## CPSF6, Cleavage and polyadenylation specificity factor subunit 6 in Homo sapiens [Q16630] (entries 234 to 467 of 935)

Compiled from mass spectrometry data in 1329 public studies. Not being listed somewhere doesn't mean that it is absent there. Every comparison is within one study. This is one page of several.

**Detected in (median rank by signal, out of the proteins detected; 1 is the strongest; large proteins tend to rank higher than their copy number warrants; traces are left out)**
NCM460 cells — #450 of 1300 (1 study)
Huh-7 Lunet cells — #630 of 2700 (1 study)
PSN1 cells — #1200 of 8900 (1 study)
pancreatic neuroendocrine neoplasm — #1000 of 7000 (1 study)
KG-1 cells — #950 of 6000 (1 study)
iPSC-derived neural cells — #1100 of 8300 (1 study)
Huh1 cells — #940 of 5900 (2 studies, 660 to 1200)
HCT116 cells — #880 of 5100 (34 studies, middle half 780 to 990)
pancreatic cancer cells — #980 of 6300 (3 studies, 970 to 1100)
SW1990 cells — #1000 of 7000 (1 study)
A549-ACE2 cells — #930 of 5700 (3 studies, 720 to 1000)
MKL-1 cells (Homo sapiens with Merkel cell polyomavirus) — #770 of 3900 (1 study)
LN-229 cells — #660 of 2900 (1 study)
brain organoids (Homo sapiens with Oropouche virus) — #900 of 5200 (1 study)
iPSC-derived neural stem cells (Homo sapiens with Dengue virus) — #480 of 1500 (1 study)
coronary artery endothelial cells — #780 of 3900 (4 studies, 360 to 1000)
NALM-6 cells — #1100 of 8100 (1 study)
SKM-1 cells — #960 of 6000 (1 study)
NB1 cells — #1100 of 8300 (2 studies, 840 to 1400)
Hs 578T cells — #940 of 5600 (2 studies, 740 to 1100)
Mono-Mac-6 cells — #970 of 6000 (1 study)
OCI cells — #670 of 2900 (1 study)
GSC456 glioblastoma stem cells — #1100 of 7000 (1 study)
OCI-Ly1 cells — #1100 of 7900 (1 study)
iPSC-derived neural stem cells — #490 of 1500 (1 study)
renal proximal tubular epithelial cells — #1100 of 7500 (1 study)
luminal progenitor cells — #970 of 5800 (1 study)
U937 cells — #930 of 5400 (6 studies, 680 to 1600)
Huh7 cells (Homo sapiens with Severe acute respiratory syndrome coronavirus 2) — #970 of 5900 (2 studies, 900 to 1000)
naive pluripotent stem cells — #830 of 4300 (1 study)
HepG2 cells — #970 of 5800 (21 studies, middle half 870 to 1300)
glioma stem cells — #1100 of 7000 (3 studies, 940 to 1700)
NLF cells — #760 of 3600 (1 study)
SeAx cells — #750 of 3500 (1 study)
MM.1S cells — #950 of 5600 (8 studies, middle half 720 to 1100)
jejunal enteroids — #1000 of 6700 (1 study)
SK-MEL-28 cells — #1100 of 7000 (2 studies, 960 to 1200)
colorectal adenoma — #920 of 5200 (2 studies, 640 to 1200)
iPSC-derived neurons — #1000 of 6800 (6 studies, 340 to 1500)
RCC4 cells — #1000 of 6300 (1 study)
bone marrow leukemic blasts — #600 of 2200 (1 study)
aortic endothelial cells — #1000 of 6100 (2 studies, 820 to 1200)
choroid plexus organoids — #1000 of 6300 (1 study)
liver sinusoidal endothelial cells — #1100 of 6800 (1 study)
COR-L24 cells — #1200 of 8500 (1 study)
naive B cells — #740 of 3300 (2 studies, 590 to 890)
iPSC-derived myoblasts — #980 of 5700 (1 study)
2102Ep cells — #730 of 3200 (1 study)
NBL-S cells — #810 of 3900 (1 study)
SKOV3-IP1 cells — #1000 of 6300 (1 study)
ovarian carcinoma — #860 of 4400 (1 study)
MOLT-16 cells — #760 of 3400 (1 study)
induced regulatory T cells — #770 of 3500 (1 study)
RPE1 cells — #810 of 3800 (4 studies, 580 to 1100)
CD3+ T cells — #740 of 3100 (1 study)
MIA PaCa-2 cells — #950 of 5200 (12 studies, middle half 840 to 1100)
SK-OV-3 cells — #830 of 3900 (5 studies, 430 to 1200)
HaCaT cells (Homo sapiens with Human alphaherpesvirus 1) — #1000 of 5800 (1 study)
cerebral organoids — #980 of 5400 (9 studies, middle half 690 to 1100)
cardiac organoids — #970 of 5200 (2 studies, 740 to 1200)
Huh7 cells (Homo sapiens with SARS coronavirus) — #1100 of 6500 (1 study)
OE33 cells — #910 of 4600 (2 studies, 870 to 950)
Expi293F cells — #780 of 3400 (1 study)
NIH:OVCAR-3 cells — #950 of 4900 (1 study)
BT12 cells — #660 of 2400 (1 study)
pancreatic islets — #920 of 4700 (3 studies, 890 to 1500)
ES-2 cells — #940 of 4800 (1 study)
CHP-212 cells — #590 of 1900 (1 study)
Ewing sarcoma cells — #1200 of 7300 (1 study)
activated CD4+ T cells — #800 of 3400 (1 study)
intermediate monocytes — #870 of 4100 (1 study)
HCT-15 cells — #1000 of 5900 (2 studies, 710 to 1400)
SK-N-BE(2)-C cells — #940 of 4700 (1 study)
Kasumi-1 cells — #910 of 4500 (3 studies, 790 to 980)
PEER cells — #800 of 3400 (1 study)
CD4+ T cells — #990 of 5200 (4 studies, 490 to 1100)
trophoblast stem cells — #990 of 5200 (2 studies, 860 to 1100)
Calu-3 cells (Homo sapiens with Severe acute respiratory syndrome coronavirus 2) — #1200 of 7400 (4 studies, 740 to 1900)
pericytes (Homo sapiens with Severe acute respiratory syndrome coronavirus 2) — #1100 of 6500 (1 study)
cortical organoids — #960 of 4800 (5 studies, 670 to 2500)
iPSC-derived cardiomyocytes — #940 of 4600 (8 studies, middle half 660 to 1300)
pluripotent stem cell-derived neurons — #880 of 4100 (1 study)
DKFZ-BT66 cells — #1000 of 5700 (1 study)
A431/CCKBR cells — #820 of 3500 (1 study)
colorectal cancer organoids — #1100 of 6200 (3 studies, 730 to 2500)
Panc-1 cells — #1000 of 5600 (8 studies, middle half 900 to 1400)
A549-ACE2 cells (Homo sapiens with Severe acute respiratory syndrome-related coronavirus) — #1100 of 5700 (1 study)
OV81.2 cells — #1200 of 7200 (1 study)
tumor pericytes — #1000 of 5600 (1 study)
A431 cells — #1100 of 6200 (4 studies, 670 to 1600)
iPSC-derived cardioids — #960 of 4600 (1 study)
lung microvascular endothelial cells — #960 of 4600 (1 study)
MCF-7 cells — #960 of 4600 (31 studies, middle half 750 to 1100)
MCF7 and T47D cells — #1200 of 7400 (1 study)
PC-3 cells — #1100 of 5800 (10 studies, middle half 890 to 1400)
HT-29 cells — #1200 of 7100 (6 studies, 600 to 1400)
SUM159PT cells — #1100 of 5600 (5 studies, 410 to 2700)
U2OS cells — #1000 of 5000 (19 studies, middle half 830 to 1400)
SK-N-SH cells (Homo sapiens with Severe acute respiratory syndrome coronavirus 2) — #970 of 4600 (1 study)
blood serum — #520 of 1300 (1 study)
LS174T cells — #980 of 4700 (2 studies, 920 to 1000)
WM239A cells — #1200 of 7200 (1 study)
HFFF-TERT fibroblasts (Homo sapiens with Human betaherpesvirus 5) — #1200 of 7000 (2 studies, 830 to 1600)
low-density neutrophils — #810 of 3200 (1 study)
umbilical cord blood — #670 of 2200 (1 study)
TT cells — #1300 of 8100 (1 study)
C-28/I2 cells — #890 of 3800 (1 study)
143B cells — #970 of 4500 (1 study)
brainstem organoids — #790 of 3000 (1 study)
testis — #900 of 3900 (2 studies, 550 to 1200)
SK-BR-3 cells — #1100 of 5600 (3 studies, 650 to 1200)
DLD-1 cells — #890 of 3800 (9 studies, middle half 850 to 940)
NT2-D1 cells — #1000 of 4800 (1 study)
LPS141 cells — #1200 of 6600 (1 study)
SQ20B cells — #820 of 3200 (1 study)
dermal microvascular endothelial cells — #1200 of 6700 (2 studies, 810 to 1600)
AGS cells — #1100 of 5300 (3 studies, 990 to 1100)
hTERT-BJ-5ta fibroblasts — #700 of 2300 (1 study)
thyroid — #640 of 1900 (1 study)
H1792 cells — #790 of 2900 (1 study)
Panc 10.05 cells — #1100 of 5500 (1 study)
HK-2 cells — #1000 of 4600 (2 studies, 820 to 1200)
umbilical vein endothelial cells — #940 of 4100 (6 studies, 600 to 2100)
A549 cells (Homo sapiens with Human adenovirus C serotype 5) — #1100 of 5600 (1 study)
MRC-5 cells (Homo sapiens with Simian adenovirus Y25 with Severe acute respiratory syndrome coronavirus 2) — #1100 of 5900 (1 study)
MDA-MB-436 cells — #600 of 1600 (1 study)
JJN-3 cells — #1400 of 8400 (1 study)
neuroepithelial stem cells — #840 of 3200 (1 study)
SUIT-2.028 cells — #620 of 1700 (1 study)
intrahepatic cholangiocarcinoma cell lines — #770 of 2700 (1 study)
NCI-H1650 cells — #860 of 3300 (1 study)
glioblastoma cells — #1100 of 5000 (6 studies, 510 to 2500)
regulatory T cells — #830 of 3100 (1 study)
A549 cells — #1200 of 6200 (30 studies, middle half 1100 to 1400)
A673 cells — #1200 of 5900 (2 studies, 1100 to 1200)
LNCaP cells — #1100 of 5000 (8 studies, middle half 950 to 1200)
HSMM-C3 cells — #970 of 4100 (1 study)
SNU-387 cells — #1200 of 6300 (2 studies, 900 to 1500)
astrocytes (Homo sapiens with Human immunodeficiency virus 1 with Severe acute respiratory syndrome coronavirus 2) — #1100 of 5600 (1 study)
conventional CD4+ T cells — #820 of 3000 (1 study)
MCF10A cells — #1000 of 4500 (10 studies, middle half 860 to 1200)
epidermis of skin equivalent — #920 of 3700 (1 study)
H1299 cells — #1300 of 7300 (3 studies, 1100 to 1700)
C3A cells — #890 of 3400 (1 study)
Caki-1 cells — #880 of 3400 (1 study)
HMC3 cells — #1400 of 8100 (2 studies, 1200 to 1500)
MNT-1 cells — #1200 of 5800 (2 studies, 1100 to 1200)
A375R cells — #1100 of 5600 (1 study)
Ewing sarcoma xenograft tumors (Homo sapiens with Mus musculus) — #1100 of 5600 (1 study)
OVSAHO cells — #1100 of 5000 (1 study)
QBI-293 cells — #1300 of 7000 (1 study)
differentiated neurons — #870 of 3200 (1 study)
Ishikawa cells — #1100 of 5400 (2 studies, 930 to 1300)
pericytes (Homo sapiens with Human immunodeficiency virus 1 with Severe acute respiratory syndrome coronavirus 2) — #1200 of 6500 (1 study)
alveolar type 2 epithelial cells — #780 of 2600 (1 study)
neuroblastoma cells — #800 of 2700 (2 studies, 400 to 1200)
hTERT RPE-1 cells — #1300 of 7100 (3 studies, 1100 to 1400)
KM12 cells — #1100 of 5500 (2 studies, 1100 to 1200)
MDA-MB-231-LM2 cells — #1200 of 5600 (1 study)
DAOY cells — #1200 of 5900 (2 studies, 890 to 1500)
1BR3-hTERT cells — #1300 of 7400 (1 study)
HPNE cells — #1100 of 4900 (1 study)
endometrium — #980 of 4000 (1 study)
diffuse intrinsic pontine glioma cells — #800 of 2600 (1 study)
Caco-2 cells — #1100 of 4900 (6 studies, 440 to 3500)
iPSC-derived cortical neurons — #1200 of 5500 (2 studies, 900 to 1400)
PANC-1 and stellate cell co-culture — #730 of 2200 (1 study)
MKN cells — #740 of 2200 (1 study)
ovarian tumor — #1300 of 7300 (3 studies, 990 to 1400)
ERα-CALUX cells — #1100 of 4700 (1 study)
HFF-1 cells — #1200 of 5400 (3 studies, 890 to 2000)
RH36 cells — #1000 of 4300 (1 study)
HCC1937 cells — #1000 of 4100 (1 study)
enteroids — #1300 of 6300 (1 study)
induced hepatocytes — #1200 of 5900 (1 study)
iPSC-derived neuronal cells — #1400 of 7600 (1 study)
melanoma tumor — #830 of 2700 (1 study)
BJ-5ta cells — #1300 of 6400 (1 study)
ChiPS4 cells — #1000 of 3900 (1 study)
H4 neuroglioma cells — #940 of 3500 (1 study)
adipose-derived stem cells — #890 of 3100 (1 study)
intestinal epithelial cell monolayers — #1200 of 5500 (1 study)
THP-1 macrophages — #1000 of 4000 (10 studies, middle half 980 to 1300)
SF188 cells — #850 of 2800 (1 study)
teratoma — #950 of 3400 (1 study)
melanoma — #1400 of 7300 (3 studies, 1100 to 2800)
HFF-1 cells (Homo sapiens with Human betaherpesvirus 5) — #1200 of 5100 (1 study)
HUVEC — #1300 of 6300 (6 studies, 790 to 1700)
CD8+ T cell clones — #870 of 2800 (1 study)
RD cells (Homo sapiens with Enterovirus A71) — #830 of 2600 (1 study)
SK-N-SH cells (Homo sapiens with Japanese encephalitis virus) — #920 of 3200 (1 study)
Caco-2 cells (Homo sapiens with Severe acute respiratory syndrome coronavirus 2) — #1200 of 5100 (4 studies, 840 to 1500)
ACHN cells — #960 of 3400 (1 study)
frontal lobe — #900 of 3000 (1 study)
SCC61 cells — #950 of 3300 (1 study)
SK-N-SH cells (Homo sapiens with West Nile virus) — #940 of 3200 (1 study)
SCC-25 cells — #940 of 3300 (1 study)
OECM-1 cells — #1400 of 6700 (1 study)
breast tumor — #1100 of 4100 (7 studies, 620 to 1400)
iPS cells — #960 of 3400 (5 studies, 680 to 1200)
urothelial cells — #1400 of 7500 (1 study)
A549 cells (Homo sapiens with Influenza B virus) — #1200 of 5300 (1 study)
HK-2 cells (Homo sapiens with Severe acute respiratory syndrome coronavirus 2) — #1100 of 4300 (1 study)
SNU-423 cells — #1300 of 6600 (1 study)
THP-1 macrophages (Homo sapiens with Vaccinia virus) — #1400 of 7200 (1 study)
VL-17A cells — #1300 of 6100 (1 study)
A549 cells (Homo sapiens with Severe acute respiratory syndrome coronavirus 2) — #1100 of 4100 (4 studies, 900 to 1300)
colon goblet cells — #1400 of 6800 (1 study)
LM3 cells — #1200 of 5300 (1 study)
LNCaP AI cells — #1400 of 6700 (1 study)
astrocytes (Homo sapiens with Severe acute respiratory syndrome coronavirus 2) — #1300 of 5600 (1 study)
nasal epithelium ALI culture — #1100 of 4300 (1 study)
nasal epithelium ALI culture (Homo sapiens with Severe acute respiratory syndrome coronavirus 2) — #1100 of 4300 (1 study)
low-grade serous ovarian cancer cells — #980 of 3400 (1 study)
NCI-H1975 cells — #1300 of 5500 (2 studies, 1100 to 1400)
NCI-H1568 cells — #1400 of 7200 (1 study)
breast — #1300 of 5900 (3 studies, 820 to 2300)
jejunal enterocytes — #1300 of 6200 (1 study)
iPSC-derived midbrain dopaminergic neurons — #1400 of 6800 (2 studies, 1200 to 1600)
92-1 cells — #920 of 2900 (1 study)
SW48 cells — #990 of 3400 (1 study)
NUGC cells — #810 of 2200 (1 study)
T47D cells — #1100 of 4300 (8 studies, middle half 970 to 1300)
HPAC cells — #840 of 2400 (3 studies, 790 to 1000)
AC16 cells (Homo sapiens with Severe acute respiratory syndrome coronavirus 2) — #1100 of 4400 (1 study)
patient-derived tumoroids — #1400 of 6600 (1 study)
U251 cells — #1300 of 5400 (3 studies, 660 to 1400)
jejunal mucosa — #1400 of 6400 (1 study)
NCH82 cells — #870 of 2600 (1 study)
iPSC-derived astrocytes — #1400 of 6800 (4 studies, 1100 to 2800)
WPMY-1 cells — #950 of 3100 (1 study)
SK-N-SH cells — #990 of 3300 (1 study)
brain microvascular endothelial cells — #1200 of 4900 (5 studies, 940 to 1500)
BeWo b30 cells — #1100 of 4000 (1 study)